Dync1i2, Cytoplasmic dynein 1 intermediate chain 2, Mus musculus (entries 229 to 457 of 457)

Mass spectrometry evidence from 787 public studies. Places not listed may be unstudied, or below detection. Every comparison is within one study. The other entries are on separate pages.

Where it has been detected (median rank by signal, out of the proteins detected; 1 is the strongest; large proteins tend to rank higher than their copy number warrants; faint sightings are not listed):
  KPK cells	rank 1300 of 3700 (1 study)
  pulmonary artery smooth muscle cells	rank 990 of 2200 (1 study)
  intestine	rank 1600 of 6000 (4 studies, 1100 to 1800)
  preosteoclasts	rank 1600 of 5600 (1 study)
  astrocytes	rank 1700 of 6800 (2 studies, 1600 to 1800)
  cortex	rank 1400 of 4200 (3 studies, 1400 to 1800)
  olfactory bulb	rank 1300 of 3600 (3 studies, 760 to 1600)
  prefrontal cortex	rank 1600 of 5600 (4 studies, 780 to 1700)
  hypothalamus	rank 1500 of 5000 (8 studies, middle half 1300 to 1900)
  Paneth cells	rank 1400 of 4600 (1 study)
  embryonic stem cells	rank 1500 of 5000 (25 studies, middle half 1300 to 1800)
  colon epithelium (Mus musculus with Citrobacter rodentium)	rank 1700 of 6300 (1 study)
  renal proximal tubule cells	rank 970 of 2000 (1 study)
  activated B cells	rank 1900 of 7800 (2 studies, 1700 to 2100)
  CD4+ T cells	rank 1800 of 7100 (7 studies, 1200 to 2100)
  hepatoma cells	rank 2000 of 8600 (1 study)
  sublingual gland	rank 1300 of 3900 (1 study)
  submandibular gland	rank 1300 of 3900 (1 study)
  CD8+ T cells	rank 1800 of 6500 (15 studies, middle half 1400 to 1900)
  RIL-175 cells	rank 950 of 1900 (1 study)
  cytotoxic T cells	rank 1800 of 6600 (5 studies, 1300 to 2100)
  synovial fluid	rank 970 of 2000 (1 study)
  intestinal villus	rank 700 of 1000 (1 study)
  bone marrow pro/pre-B cells	rank 1400 of 4200 (1 study)
  colon epithelial cells	rank 1500 of 4700 (5 studies, 930 to 1900)
  cortical thymic epithelial cells	rank 1200 of 2900 (1 study)
  morula	rank 1500 of 4300 (2 studies, 1400 to 1500)
  trachea	rank 800 of 1300 (1 study)
  spermatogonia	rank 1700 of 5900 (2 studies, 1700 to 1800)
  cochlea	rank 800 of 1300 (1 study)
  dentate gyrus	rank 1600 of 4700 (1 study)
  nucleus accumbens	rank 1400 of 3600 (2 studies, 960 to 1800)
  tibialis anterior muscle	rank 1200 of 2500 (2 studies, 820 to 1500)
  C2C12 myotubes	rank 1400 of 3700 (4 studies, 740 to 1900)
  primary myoblasts	rank 1700 of 5000 (2 studies, 1400 to 1900)
  leukemia stem cells	rank 1800 of 6100 (2 studies, 1700 to 2000)
  granulosa cells	rank 1300 of 3200 (1 study)
  liver	rank 1700 of 5100 (76 studies, middle half 1400 to 2100)
  hematopoietic stem cells	rank 1700 of 5100 (2 studies, 860 to 2500)
  Hoxb8-FL cells	rank 1200 of 2600 (1 study)
  gastruloids	rank 1700 of 5000 (1 study)
  spleen B cells	rank 1900 of 5900 (2 studies, 1600 to 2100)
  left atrium	rank 1800 of 5300 (2 studies, 1100 to 2500)
  mixed forebrain culture	rank 1400 of 3300 (1 study)
  hippocampus	rank 1600 of 4300 (41 studies, middle half 1300 to 1800)
  prostate	rank 1400 of 3100 (2 studies, 1300 to 1500)
  rectus femoris muscle	rank 1300 of 2700 (1 study)
  quadriceps muscle	rank 1400 of 3100 (3 studies, 900 to 1900)
  cortical projection neurons	rank 960 of 1400 (1 study)
  skin	rank 1300 of 2700 (3 studies, 1200 to 1400)
  Th2 cells	rank 2100 of 7200 (2 studies, 1800 to 2500)
  cardiomyocytes	rank 1900 of 5800 (2 studies, 1300 to 2600)
  bone marrow neutrophils	rank 1600 of 4000 (3 studies, 1500 to 2400)
  right atrium	rank 1900 of 5500 (2 studies, 1200 to 2600)
  cerebellum	rank 1500 of 3600 (11 studies, middle half 1100 to 1600)
  lacrimal gland	rank 980 of 1500 (1 study)
  cerebrospinal fluid	rank 1100 of 1800 (1 study)
  blastocyst	rank 1900 of 5100 (2 studies, 1200 to 2600)
  activated CD4+ T cells	rank 1800 of 4600 (2 studies, 1500 to 2100)
  tendon	rank 1600 of 3600 (1 study)
  metaphase II oocytes	rank 1100 of 1600 (1 study)
  kidney medullary cells	rank 1700 of 4200 (1 study)
  pluripotent stem cells	rank 2200 of 7000 (1 study)
  Hoxb8 progenitor cells	rank 1800 of 4800 (1 study)
  muscle-tendon junction	rank 1600 of 3400 (1 study)
  small intestine epithelium	rank 1800 of 4200 (2 studies, 1100 to 2400)
  pre-B cells	rank 1500 of 3000 (2 studies, 1200 to 1800)
  calvaria	rank 1900 of 4600 (1 study)
  ventral tegmental area	rank 1600 of 3200 (1 study)
  T cells	rank 2200 of 6100 (3 studies, 1600 to 2500)
  dentate gyrus granule cell layer	rank 1700 of 3700 (1 study)
  saliva	rank 1500 of 2700 (1 study)
  bone marrow-derived dendritic cells (Mus musculus with Murine coronavirus)	rank 1400 of 2600 (1 study)
  lens fiber cells	rank 1400 of 2400 (1 study)
  hippocampal slice culture	rank 1200 of 1800 (1 study)
  KP-1 cells	rank 1800 of 3600 (1 study)
  Hoxb8-derived neutrophils	rank 1900 of 3900 (1 study)
  marginal zone B cells	rank 2100 of 4900 (1 study)
  splenic marginal zone B cells	rank 2100 of 4900 (1 study)
  Pfa1 embryonic fibroblasts	rank 1300 of 1900 (1 study)
  sperm	rank 2100 of 4600 (2 studies, 1900 to 2300)
  kidney (Mus musculus with Mouse kidney parvovirus)	rank 1400 of 2100 (1 study)
  fetal liver HSPCs	rank 2000 of 3800 (1 study)
  lymph node T cells	rank 2700 of 7000 (1 study)
  Purkinje cells	rank 1700 of 2600 (1 study)
  Hepa 1-6 cells	rank 2500 of 6100 (2 studies, 2200 to 2900)
  gastric epithelial cells	rank 2100 of 4400 (1 study)
  activated T cells	rank 1600 of 2300 (1 study)
  colon (Mus musculus with Citrobacter rodentium)	rank 2300 of 4700 (1 study)
  muscle satellite cells	rank 1800 of 2700 (1 study)
  hippocampal CA pyramidal cell layer	rank 2200 of 3800 (1 study)
  γδT17 cells	rank 2900 of 6100 (1 study)
  primary hepatocytes	rank 2700 of 4900 (2 studies, 2500 to 3000)
  adipose tissue	rank 3100 of 6500 (1 study)
  T-cell blasts	rank 2600 of 4100 (1 study)
  Th17 cells	rank 2800 of 4600 (2 studies, 1400 to 4100)
  bone marrow inflammatory monocytes	rank 3600 of 6700 (1 study)
  mammary xenograft tumor (Homo sapiens with Mus musculus)	rank 3900 of 8100 (1 study)
  hepatocytes	rank 3600 of 6600 (3 studies, 1100 to 4000)
  hippocampal graft (Homo sapiens with Mus musculus)	rank 5100 of 7600 (1 study)

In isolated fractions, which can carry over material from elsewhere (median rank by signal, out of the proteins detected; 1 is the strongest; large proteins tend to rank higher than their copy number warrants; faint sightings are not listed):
  embryonic fibroblasts, chromatin gradient fraction 2	rank 150 of 1900 (1 study)
  macrophages, ribosomes	rank 170 of 1400 (1 study)
  retina photoreceptor segments, photoreceptor segments	rank 320 of 3000 (1 study)
  neocortex, 80S ribosomes	rank 300 of 2200 (1 study)
  brain microvessels, microvascular fragments	rank 670 of 9100 (1 study)
  iKras PDAC cells, OOPS organic phase	rank 370 of 2600 (1 study)
  heart left ventricle, soluble fraction	rank 500 of 3800 (1 study)
  astrocytes, culture medium	rank 490 of 3400 (1 study)
  lung, nuclear extract	rank 750 of 7400 (1 study)
  pancreas, soluble fraction	rank 560 of 4000 (1 study)
  retina outer nuclear layer, outer nuclear layer	rank 520 of 3200 (1 study)
  cortical neuron neurites, neurites	rank 620 of 4500 (1 study)
  primary myoblasts, cytoplasm	rank 580 of 3800 (1 study)
  cortical neuron soma, soma	rank 710 of 5800 (1 study)
  SCLC cells, extracellular vesicles	rank 470 of 2300 (1 study)
  embryonic fibroblasts, membranes	rank 600 of 3700 (1 study)
  neocortex, polysomes	rank 480 of 2000 (1 study)
  heart, membranes	rank 770 of 4900 (1 study)
  GT1-7 cells, mitochondria	rank 660 of 3400 (1 study)
  liver, post-nuclear supernatant	rank 740 of 3800 (1 study)
  frontal cortex, synaptosomes	rank 660 of 3000 (1 study)
  J774 macrophages, light membranes	rank 680 of 3100 (1 study)
  gonadal white adipocytes, culture medium	rank 1100 of 6900 (1 study)
  kidney, nuclear extract	rank 1200 of 7200 (1 study)
  cancer-associated fibroblasts, culture medium	rank 830 of 3400 (1 study)
  9091 pancreatic cancer cells, culture medium	rank 750 of 2700 (1 study)
  C2C12 cells, cytoplasm	rank 1200 of 6900 (1 study)
  cortical cultures, culture medium (Mus musculus with Human alphaherpesvirus 1)	rank 730 of 2600 (1 study)
  lung, extracellular vesicles	rank 890 of 3600 (1 study)
  spinal cord, insoluble fraction	rank 920 of 3800 (1 study)
  brain and spinal cord, myelin	rank 1000 of 4400 (1 study)
  bone marrow neutrophils, neutrophil extracellular traps	rank 1000 of 4600 (1 study)
  brain endothelial cells, extracellular vesicles	rank 1100 of 4900 (1 study)
  brown adipose tissue, mitochondria	rank 1000 of 4300 (1 study)
  C2C12 cells, nucleus	rank 1200 of 5800 (1 study)
  embryonic stem cells, cytosol	rank 950 of 3300 (1 study)
  MH-S cells, extracellular vesicles	rank 1100 of 4300 (1 study)
  embryonic stem cells, nucleus	rank 1100 of 4200 (3 studies, 840 to 1200)
  cerebral cortex, synaptosomes	rank 1400 of 6400 (2 studies, 1100 to 1700)
  stem cells, chromatin	rank 1200 of 4600 (1 study)
  hippocampus, cytosol	rank 1600 of 7800 (1 study)
  cerebral cortex, synaptoneurosomes	rank 1800 of 8600 (1 study)
  liver, nuclear extract	rank 1500 of 6500 (1 study)
  cerebral cortex, cytosol	rank 1700 of 8200 (1 study)
  pluripotent stem cells, chromatin	rank 1400 of 5600 (1 study)
  inferior colliculus, synaptosome-enriched P2 fraction	rank 1300 of 4700 (1 study)
  small intestinal epithelial cells, cytosol	rank 1400 of 4900 (1 study)
  striatum, synaptosomes	rank 1800 of 7800 (1 study)
  hippocampus, synaptosomes	rank 1700 of 6400 (2 studies, 1200 to 2200)
  bone marrow, cytoplasm	rank 2000 of 7300 (1 study)
  liver, cytoplasm	rank 1900 of 6600 (1 study)
  bone marrow, membranes	rank 2300 of 8500 (1 study)

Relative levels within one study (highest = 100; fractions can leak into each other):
  thymus 100, lung 84, spleen 84, kidney 34
  late 2-cell embryo 100, 4-cell embryo 95, late 1-cell embryo 88, MII oocytes 87, down to blastocyst 40
  cultured microglia 100, BV-2 cells 79, microglia 39
  heart 100, lung 88, skeletal muscle 84, small intestine 78, down to liver 34
  dorsal root ganglion 100, paw skin 76, dorsal spinal cord 50, sciatic nerve 45
  fractions of neural stem cells: cytosol 100, whole 67, nucleus 47
  fractions of 4T1 cells: 2800 g pellet 100, large extracellular vesicles 94, small extracellular vesicles 64, blebbisomes 59, down to motile vesicles 35

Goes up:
  medium conditioned for 24 h by gonadal white adipose tissue adipocytes from high-fat-diet-fed mice; medium from Atg7 knockout adipocytes vs medium from wild type adipocytes, both on high-fat diet: 1.5-fold (n=4)
  hearts of 26-day-old Bud23 fl/fl mice; Bud23 knockout (Mck-Cre) vs Cre-negative littermate control: 1.8-fold (n=3)
  mouse kidney medullary (KM) cells; ethanol vs untreated, in wild-type cells: 2.6-fold (n=3)
  mouse kidney medullary (KM) cells; ethanol vs untreated, in Bbs4 knockout cells: 2-fold (n=3)
  livers of adult female mice after 24 h fasting; hepatocyte Tsc1 knockout with RagA GTP vs wild type: 1.3-fold (n=4)
  cytoplasmic fraction of livers from 3-month-old C57BL/6 mice; hepatocyte-specific Atg7 knockout vs control: 1.6-fold
  paw skin (dermis and epidermis) of C57BL/6J mice; 14-week-old vs 4-week-old females: 1.7-fold (n=4)
  primary hepatocytes isolated from liver of adult male C57BL/6NTac mice and 2D-cultured vs liver of adult male C57BL/6NTac mice; 24 h 2D culture of primary hepatocytes vs whole liver: 2.1-fold (n=8)
  YFP-high sorted Purkinje neurons of mice; Mfn2 knockout vs control, at 8 weeks: 2.2-fold (n=3)
  sorted male germ cells from mouse testis; early diplotene vs late pachytene spermatocytes: 1.5-fold (n=3)

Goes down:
  conditioned medium of lethally irradiated mouse 3T3-J2 fibroblast feeder cells; low-quality vs standard-quality feeder layer, medium at 16 h: 1.8-fold (n=3)
  blastocysts from C57BL/6J female x PWK/PhJ male mice, cultured in vitro from 8-cell embryos vs full-grown oocytes of C57BL/6J female mice; blastocyst vs full-grown oocyte: 2.2-fold (n=2)
  EpCAM+ colonic epithelial cells sorted from distal colon of C57BL/6 mice; wild-type C. rodentium-attached cells (6 dpi) vs uninfected: 1.5-fold (n=3)
  EpCAM+ colonic epithelial cells sorted from distal colon of C57BL/6 mice; CRM12 C. rodentium-attached cells (6 dpi) vs uninfected: 1.3-fold (n=3)
  mouse embryonic fibroblasts and early iPSC colonies during reprogramming with Yamanaka factors; CYLD-deficient vs wild-type, day 4 of reprogramming: 1.9-fold (n=3)
  RNA-crosslinked protein interface fraction (OOPS) of mouse iKras pancreatic ductal adenocarcinoma cells; Kras G12D induction (doxycycline 24 h) vs uninduced: 1.6-fold (n=6)
  intestinal epithelial cells isolated from the colon of mice; wild-type Citrobacter rodentium infection vs uninfected: 1.5-fold (n=2)
  mouse embryonic fibroblast (MEF) cells; osmotic stress (sucrose 450 mosm/L, 24 h) vs control medium, both mock transfected: 1.7-fold (n=5)
  retinas of young adult C57BL/6J mice raised in the dark until P28 then in cyclic light; rd10 retinal degeneration vs wild type: 1.7-fold (n=6)
  testis of six-week-old male C57 mice; NHWD870 (4 mg/kg, 3 weeks) vs untreated: 1.4-fold (n=3)

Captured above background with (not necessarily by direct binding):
  cerebral cortex of E18.5 mouse embryos; anti-Menin pull-down vs control IgG pull-down: 9.4-fold (n=2)
  phagosome lumen proximity-labeling pull-downs from immortalized mouse bone marrow-derived macrophages; HRP-coated E. coli phagosome labeling vs unlabeled E. coli control: 3.4-fold (n=3)
  RIME antibody pull-downs from mouse Neuro-2a cells; anti-ARGLU1 pull-down vs IgG, both vehicle-treated: 2.3-fold (n=2)
  Cplx4 peptide affinity purifications from detergent extracts of adult mouse retina; wild-type Cplx4 peptide pull-down vs SNARE-binding-deficient mutant Cplx4 peptide pull-down: 3.1-fold (n=6, technical repeats)
  pull-downs with biotinylated peptides from sciatic nerve axoplasm of mice; R3 peptide pull-down vs A3 control peptide pull-down: 7.5-fold (n=3)
  pull-downs with biotinylated peptides from sciatic nerve axoplasm of mice; R4 peptide pull-down vs N4 control peptide pull-down: quantified only in R4 peptide (n=3)

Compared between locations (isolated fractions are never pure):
  extracellular vesicles from mouse 4T1 breast cancer cells; MoVes vs small EVs: 1.6-fold lower (n=3)
  extracellular vesicles from mouse 4T1 breast cancer cells; MoVes vs large EVs: 3-fold lower (n=3)
  Mus musculus; brain capillary fraction vs whole brain lysate: 1.5-fold lower (n=4)
  Mus musculus; cerebellum vs frontal cortex: 1.5-fold lower (n=8)
  Mus musculus; dorsal spinal cord vs dorsal root ganglia: 2-fold lower (n=6)
  Mus musculus nuclear extract; kidney vs liver, ZT4: 1.5-fold higher (n=3)
  Mus musculus nuclear extract; kidney vs liver, ZT7: 1.8-fold higher (n=3)
  Mus musculus nuclear extract; kidney vs liver, ZT10: 1.7-fold higher (n=3)
  Mus musculus; liver vs brain: 1.5-fold lower (n=2)
  Mus musculus; liver vs brain: 1.4-fold lower (n=2)
  Mus musculus; lung vs kidney: 2.1-fold higher (n=3)
  Mus musculus nuclear extract; lung vs liver, ZT7: 2.2-fold higher (n=3)
  Mus musculus nuclear extract; lung vs liver, ZT10: 3.1-fold higher (n=3)
  mouse neural stem cells; nucleus vs cytosol: 2.2-fold lower (n=4)
  Mus musculus; pDC vs cDC2: 1.7-fold higher (n=4)
  Mus musculus; podocytes vs endothelial cells: 1.6-fold lower (n=5)
  Mus musculus; outer nuclear layer vs photoreceptor segments, in control mice: 1.9-fold lower (n=6)

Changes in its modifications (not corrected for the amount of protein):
  S51 phosphorylation (O88487): mouse 3T3-L1 adipocytes differentiated in culture; insulin (100 nM, 10 min) vs no insulin, in dexamethasone-treated cells: 3-fold lower (n=4)
  S81 phosphorylation (O88487): 3T3-L1 adipocytes differentiated in culture from fibroblasts; insulin stimulation vs no insulin, both untreated: 4.3-fold higher (n=4)
  S81 phosphorylation (O88487): mouse 3T3-L1 adipocytes differentiated in culture; insulin (100 nM, 10 min) vs no insulin, in control cells: 4-fold higher (n=6)
  S81 phosphorylation (O88487): mouse 3T3-L1 adipocytes differentiated in culture; insulin (100 nM, 10 min) vs no insulin, in dexamethasone-treated cells: 3.4-fold higher (n=4)
  S81 phosphorylation (O88487): mouse 3T3-L1 adipocytes differentiated in culture; insulin (100 nM, 10 min) vs no insulin, in MPQ-treated cells: 4.5-fold higher (n=4)
  S81 phosphorylation (O88487): mouse 3T3-L1 adipocytes differentiated in culture; insulin (100 nM, 10 min) vs no insulin, in antimycin A-treated cells: 3.1-fold higher (n=4); this study has 2 more such comparisons
  S81 phosphorylation (O88487): mouse Ba/F3 pro-B cells expressing JAK2; EPO vs untreated, wild-type JAK2: 2.8-fold higher (n=4)
  S81 phosphorylation (O88487): mouse Ba/F3 pro-B cells expressing JAK2; ruxolitinib and EPO vs EPO alone, wild-type JAK2: 3.6-fold lower (n=4)
  S81 phosphorylation (O88487): Erk1-knockout, Erk2-null mouse embryonic stem cells expressing analogue-sensitive Erk2 Q103A and inducible cRAF-ErT2; 4OHT induction of cRAF-ErT2 (2 h) vs non-induced, both with DMSO: 1.7-fold higher (n=3)
  S81 phosphorylation (O88487): hippocampus of adult male C57BL/6N mice; pilocarpine-induced status epilepticus vs mock treatment, both 4 h after, diazepam given to both: 1.5-fold higher (n=4)
  S81 phosphorylation (O88487): hippocampus of adult male C57BL/6N mice; pilocarpine-induced status epilepticus vs mock treatment, both 24 h after, diazepam given to both: 1.6-fold higher (n=4)
  S81 phosphorylation (O88487): mouse NMuMG mammary epithelial cells stably expressing the indicated construct; Fgfr2 lacking exon 18 overexpression vs GFP: 2.1-fold higher (n=4)
  S83 phosphorylation (O88487): mouse 3T3-L1 adipocytes differentiated in culture; insulin (100 nM, 10 min) vs no insulin, in MPQ-treated cells: 3.8-fold higher (n=4)
  S86 phosphorylation (O88487): mouse Ba/F3 pro-B cells expressing JAK2; JAK2 V617F vs wild-type JAK2, both untreated: 1.7-fold higher (n=4)
  S86 phosphorylation (O88487): mouse Ba/F3 pro-B cells expressing JAK2; EPO vs untreated, wild-type JAK2: 1.8-fold higher (n=4)
  S86 phosphorylation (O88487): mouse Ba/F3 pro-B cells expressing JAK2; ruxolitinib and EPO vs EPO alone, wild-type JAK2: 3.6-fold lower (n=4)
  S91 phosphorylation (O88487): mouse 3T3-L1 adipocytes differentiated in culture; TNF vs untreated, both unstimulated: 3.5-fold lower (n=4)
  S91 phosphorylation (O88487): mouse Ba/F3 pro-B cells expressing JAK2 V617F; MEK inhibitor vs DMSO: quantified only in DMSO (n=4)
  T154 phosphorylation (O88487): mouse 3T3-L1 adipocytes differentiated in culture; insulin (100 nM, 10 min) vs no insulin, in control cells: 1.5-fold higher (n=6)
  T154 phosphorylation (O88487): mouse 3T3-L1 adipocytes differentiated in culture; insulin (100 nM, 10 min) vs no insulin, in dexamethasone-treated cells: 1.5-fold higher (n=4)
  T154 phosphorylation (O88487): Erk1-knockout, Erk2-null mouse embryonic stem cells expressing analogue-sensitive Erk2 Q103A and inducible cRAF-ErT2; 4OHT induction of cRAF-ErT2 (2 h) vs non-induced, both with DMSO: 2.4-fold higher (n=3)
  T154 phosphorylation (O88487): Erk1-knockout, Erk2-null mouse embryonic stem cells expressing analogue-sensitive Erk2 Q103A and inducible cRAF-ErT2; 1-NM-PP1 vs DMSO pretreatment, both with 4OHT induction: 2.1-fold lower (n=3)
  T154 phosphorylation (O88487): hippocampus of adult male C57BL/6N mice; pilocarpine-induced status epilepticus vs mock treatment, both 4 h after, diazepam given to both: 2.1-fold higher (n=4)
  T154 phosphorylation (O88487): quiescent primary lung fibroblasts from mice, grown to confluence in culture; 32 °C vs 37 °C, both in 350 mOsm/l medium: 1.4-fold lower (n=2)
  T154 phosphorylation (O88487): striatum of mice; low dose SKF vs vehicle: quantified only in vehicle (n=4)
  T89 phosphorylation (O88487): mouse 3T3-L1 adipocytes differentiated in culture; chronic insulin vs untreated, both insulin-stimulated: 1.7-fold higher (n=4)
  T89 phosphorylation (O88487): quiescent primary lung fibroblasts from mice, grown to confluence in culture; 32 °C vs 37 °C, both in 350 mOsm/l medium: 1.7-fold lower (n=2)